== rab1bb (RAB1B, member RAS oncogene family b) in Danio rerio ==

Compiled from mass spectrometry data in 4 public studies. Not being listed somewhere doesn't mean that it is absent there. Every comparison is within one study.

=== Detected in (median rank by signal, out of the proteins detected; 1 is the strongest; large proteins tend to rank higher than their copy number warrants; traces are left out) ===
* embryo | no. 1600 of 3800 (1 study)
* sperm | no. 2000 of 4700 (1 study)
* larval trunk | no. 3200 of 6800 (1 study)

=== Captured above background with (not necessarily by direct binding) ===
* BONCAT (DBCO-agarose click) pull-downs from whole zebrafish larvae; AHA-labeled (4 mM, 48 h) vs unlabeled control: quantified only in AHA 48 h (n=3)